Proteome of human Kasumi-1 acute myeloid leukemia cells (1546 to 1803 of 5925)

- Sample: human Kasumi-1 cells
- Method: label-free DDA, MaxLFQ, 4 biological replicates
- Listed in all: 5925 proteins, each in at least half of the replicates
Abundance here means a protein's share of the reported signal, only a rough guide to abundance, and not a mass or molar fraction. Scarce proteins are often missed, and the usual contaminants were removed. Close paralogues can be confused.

1546. PLIN2 | 100 ppm
1547. IVD | 100 ppm
1548. POLR1A | 100 ppm
1549. DCK | 100 ppm
1550. GGH | 100 ppm
1551. ATP6V1C1 | 100 ppm
1552. WDR36 | 100 ppm
1553. HDGFL2 | 100 ppm
1554. LIG3 | 100 ppm
1555. RFC4 | 100 ppm
1556. CPNE3 | 100 ppm
1557. RNF20 | 100 ppm
1558. BAZ1A | 100 ppm
1559. ACSL4 | 100 ppm
1560. ILK | 100 ppm
1561. PBRM1 | 100 ppm
1562. SF3B4 | 100 ppm
1563. TUBGCP2 | 100 ppm
1564. ATAD2 | 100 ppm
1565. TMED5 | 100 ppm
1566. TOMM34 | 100 ppm
1567. CRYZ | 100 ppm
1568. ATP5ME | 100 ppm
1569. CBX5 | 100 ppm
1570. ADAM10 | 100 ppm
1571. OSTF1 | 100 ppm
1572. PDGFRB | 100 ppm, seen in 3 of 4
1573. CZIB | 100 ppm
1574. TXNRD2 | 100 ppm
1575. HSPA14 | 100 ppm
1576. PTPA | 100 ppm
1577. VPS25 | 100 ppm
1578. RAB6A | 100 ppm
1579. MGST1 | 100 ppm
1580. CCDC6 | 100 ppm
1581. BMS1 | 100 ppm
1582. CISD2 | 100 ppm
1583. SATB1 | 100 ppm
1584. PEPD | 100 ppm
1585. ARHGAP45 | 100 ppm
1586. POLRMT | 99 ppm
1587. FBN2 | 99 ppm
1588. ERAP1 | 99 ppm
1589. TMX3 | 99 ppm
1590. RFC1 | 99 ppm
1591. VAPB | 99 ppm
1592. UBL5 | 99 ppm
1593. SPTLC1 | 99 ppm
1594. HGH1 | 99 ppm
1595. AKAP17A | 99 ppm
1596. DPP7 | 99 ppm
1597. SLC25A13 | 99 ppm
1598. CPSF3 | 98 ppm
1599. PDE12 | 98 ppm
1600. GLB1 | 98 ppm
1601. TRNT1 | 98 ppm
1602. RNASET2 | 98 ppm
1603. GGCT | 98 ppm
1604. PAFAH1B2 | 98 ppm
1605. GORASP2 | 98 ppm
1606. NUP54 | 97 ppm
1607. HM13 | 97 ppm
1608. GYS1 | 97 ppm
1609. LSM4 | 97 ppm
1610. AMPD2 | 97 ppm
1611. RAE1 | 97 ppm
1612. TBC1D4 | 97 ppm
1613. HGS | 97 ppm
1614. AK4 | 97 ppm
1615. USP15 | 97 ppm
1616. PKN1 | 97 ppm
1617. FKBP2 | 97 ppm
1618. CBX1 | 97 ppm
1619. PTPRC | 96 ppm
1620. ACSS1 | 96 ppm
1621. MEMO1 | 96 ppm
1622. KDM3B | 96 ppm
1623. NFKB1 | 95 ppm
1624. ASCC3 | 95 ppm
1625. FAM98B | 95 ppm
1626. MCCC1 | 95 ppm
1627. PACSIN2 | 95 ppm
1628. UPF2 | 95 ppm
1629. PIK3R1 | 95 ppm
1630. TMED4 | 95 ppm
1631. UFL1 | 95 ppm
1632. TOMM22 | 95 ppm
1633. IDH3B | 95 ppm
1634. LSM8 | 95 ppm
1635. HACD3 | 95 ppm
1636. EXOC5 | 95 ppm
1637. IFITM3 | 95 ppm
1638. SNX6 | 94 ppm
1639. PWP2 | 94 ppm
1640. ITGA4 | 94 ppm
1641. FAM107B | 94 ppm
1642. PDCD10 | 94 ppm
1643. TTC1 | 94 ppm
1644. PRKRA | 94 ppm
1645. ARFGAP2 | 94 ppm
1646. NDUFB10 | 94 ppm
1647. SPCS2 | 93 ppm
1648. HIBCH | 93 ppm
1649. SRPK1 | 93 ppm
1650. ARGLU1 | 93 ppm
1651. DARS2 | 93 ppm
1652. AK3 | 93 ppm
1653. ALDH5A1 | 93 ppm
1654. TXNDC17 | 93 ppm
1655. DNAJC3 | 93 ppm
1656. ISYNA1 | 93 ppm
1657. ROCK1 | 92 ppm
1658. SPAG9 | 92 ppm
1659. NELFB | 92 ppm
1660. AZU1 | 92 ppm
1661. WDR82 | 92 ppm
1662. PC | 92 ppm
1663. THYN1 | 92 ppm
1664. EMG1 | 92 ppm
1665. FAM136A | 92 ppm
1666. RAB18 | 92 ppm
1667. CTSZ | 91 ppm
1668. DIAPH2 | 91 ppm
1669. WDR77 | 91 ppm
1670. ZRANB2 | 91 ppm
1671. STAM | 91 ppm
1672. BYSL | 91 ppm
1673. EEF1E1 | 91 ppm
1674. SF3B6 | 91 ppm
1675. CDC73 | 91 ppm
1676. PPP1R8 | 91 ppm
1677. RPA3 | 91 ppm
1678. TUBGCP3 | 90 ppm
1679. TP53 | 90 ppm
1680. FRYL | 90 ppm
1681. MACROD1 | 90 ppm
1682. RBM15 | 90 ppm
1683. TK1 | 90 ppm
1684. SUGP2 | 90 ppm
1685. PPIL1 | 90 ppm
1686. TUBA1C | 90 ppm
1687. EIF2B3 | 90 ppm
1688. SLC25A22 | 90 ppm
1689. ACSF2 | 89 ppm
1690. NDUFS7 | 89 ppm
1691. TKFC | 89 ppm
1692. WDR74 | 89 ppm
1693. ZC3H11A | 89 ppm
1694. ELP1 | 89 ppm
1695. NDUFV1 | 89 ppm
1696. PIN1 | 89 ppm
1697. ADISSP | 89 ppm
1698. CDK12 | 89 ppm
1699. MTX2 | 89 ppm
1700. MADD | 88 ppm
1701. BCAS2 | 88 ppm
1702. RAB3GAP2 | 88 ppm
1703. CD63 | 88 ppm
1704. ADPGK | 88 ppm
1705. DSTN | 88 ppm
1706. CWF19L1 | 88 ppm
1707. DCPS | 88 ppm
1708. GMDS | 88 ppm
1709. ADI1 | 88 ppm
1710. CTR9 | 88 ppm
1711. MIA3 | 88 ppm
1712. MPHOSPH10 | 88 ppm
1713. TBC1D15 | 88 ppm
1714. IRF2BP1 | 88 ppm
1715. EIF2B2 | 88 ppm
1716. ECHDC1 | 88 ppm
1717. PLOD3 | 87 ppm
1718. SCAMP1 | 87 ppm
1719. ERG | 87 ppm
1720. ELAC2 | 87 ppm
1721. POLDIP2 | 87 ppm
1722. EXOC3 | 87 ppm
1723. MOB1A | 87 ppm
1724. GNG5 | 87 ppm
1725. CSTF3 | 87 ppm
1726. CTNNBL1 | 87 ppm
1727. RSU1 | 87 ppm
1728. BOLA2 | 87 ppm
1729. DICER1 | 87 ppm
1730. MT2A/MT1G | 86 ppm
1731. PAPSS1 | 86 ppm
1732. DNTTIP2 | 86 ppm
1733. XAB2 | 86 ppm
1734. DDX56 | 86 ppm
1735. AQR | 86 ppm
1736. OSBPL8 | 86 ppm
1737. RPS6KA1 | 86 ppm
1738. ITPR1 | 86 ppm
1739. WASHC5 | 86 ppm
1740. DDX20 | 86 ppm
1741. ZW10 | 86 ppm
1742. DOCK11 | 86 ppm
1743. FKBP11 | 85 ppm
1744. SEC22B | 85 ppm
1745. NXF1 | 85 ppm
1746. SYPL1 | 85 ppm
1747. AP1G1 | 85 ppm
1748. BAIAP2 | 85 ppm
1749. TES | 85 ppm
1750. SMNDC1 | 85 ppm
1751. PSPH | 85 ppm
1752. NDUFV3 | 84 ppm
1753. BCKDHA | 84 ppm
1754. CNN2 | 84 ppm
1755. SCAMP2 | 84 ppm
1756. NCSTN | 84 ppm
1757. THOC1 | 84 ppm
1758. LSM14A | 84 ppm
1759. MRPS9 | 84 ppm
1760. LAS1L | 84 ppm
1761. H1-3 | 84 ppm
1762. PRRC2A | 84 ppm
1763. SDAD1 | 84 ppm
1764. PRKACB | 84 ppm
1765. PPM1F | 84 ppm
1766. PTCD3 | 84 ppm
1767. TSFM | 84 ppm
1768. STXBP2 | 84 ppm
1769. PTGES2 | 84 ppm
1770. NDUFA4 | 84 ppm
1771. INTS3 | 84 ppm
1772. ARPC5L | 84 ppm
1773. MTA1 | 83 ppm
1774. DIDO1 | 83 ppm
1775. NPC2 | 83 ppm
1776. PCYT2 | 83 ppm
1777. RAB44 | 83 ppm
1778. SLC1A5 | 83 ppm
1779. CD74 | 83 ppm
1780. CAPNS1 | 82 ppm
1781. PSMB3 | 82 ppm
1782. STK10 | 82 ppm
1783. ANXA4 | 82 ppm
1784. HEXB | 82 ppm
1785. UFC1 | 82 ppm
1786. DIMT1 | 82 ppm
1787. AP1M1 | 82 ppm
1788. NDUFAF2 | 81 ppm
1789. RNF114 | 81 ppm
1790. RPIA | 81 ppm
1791. MTPAP | 81 ppm
1792. FADS2 | 81 ppm
1793. PRDX2 | 81 ppm
1794. DHCR24 | 81 ppm
1795. DDX52 | 81 ppm
1796. WDR33 | 81 ppm
1797. GNAS | 81 ppm
1798. IPO11 | 81 ppm
1799. GNL3L | 81 ppm
1800. MRPS22 | 81 ppm
1801. CSTF1 | 80 ppm
1802. CPT2 | 80 ppm
1803. LARP4B | 80 ppm